**DAG1, Dystroglycan 1, Bos taurus**

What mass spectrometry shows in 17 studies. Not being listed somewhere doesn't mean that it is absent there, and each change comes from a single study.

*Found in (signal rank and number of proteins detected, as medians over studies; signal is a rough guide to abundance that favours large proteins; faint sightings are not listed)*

kefir (microbial community with Bos taurus); no. 130 of 390 (1 study)
milk; no. 150 of 400 (1 study)
cumulus cells; no. 360 of 2100 (1 study)
testis; no. 580 of 4400 (1 study)
cottage cheese (microbial community with Bos taurus); no. 230 of 700 (1 study)
vitreous humor; no. 340 of 1200 (1 study)
sour cream (microbial community with Bos taurus); no. 220 of 400 (1 study)
yogurt (microbial community with Bos taurus); no. 280 of 580 (1 study)
granulosa cells; no. 750 of 4100 (1 study)
anterior pituitary; no. 1100 of 3800 (1 study)
arcuate nucleus; no. 1300 of 4300 (1 study)
myoblasts; no. 1400 of 4800 (1 study)
embryo; no. 1100 of 1700 (1 study)
blastocyst; no. 1300 of 2200 (2 studies, 1200 to 1400)
4-6 cell embryo; no. 1100 of 1600 (1 study)
MDBK cells; no. 1700 of 3100 (1 study)
MDBK cells (Bos taurus with Caprine alphaherpesvirus 1); no. 1800 of 3100 (1 study)
submandibular gland; no. 1900 of 3100 (1 study)
kidney; no. 2600 of 5200 (1 study)

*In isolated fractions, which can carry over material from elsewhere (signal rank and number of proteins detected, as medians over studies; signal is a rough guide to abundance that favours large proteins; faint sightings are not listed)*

heart, mitochondria; no. 1000 of 3500 (1 study)

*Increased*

culture medium of knee articular cartilage explants from 1-2-week-old calves; mechanical injury vs uninjured: 1.9x (n=3)
culture medium of knee articular cartilage explants from 1-2-week-old calves; injury plus cytokines vs untreated: 2x (n=3)
primary bovine myoblast lines derived from skeletal muscle and expanded in culture; conventional differentiation medium vs undifferentiated myoblasts in myoblast medium: 1.7x (n=2)

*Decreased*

culture medium of knee articular cartilage explants from 1-2-week-old calves; dexamethasone vs none, both with injury plus cytokines: 1.8x (n=3)
small extracellular vesicles isolated by ultracentrifugation from foetal bovine serum; heat inactivation after EV depletion vs heat inactivation before EV depletion: 2.3x (n=3)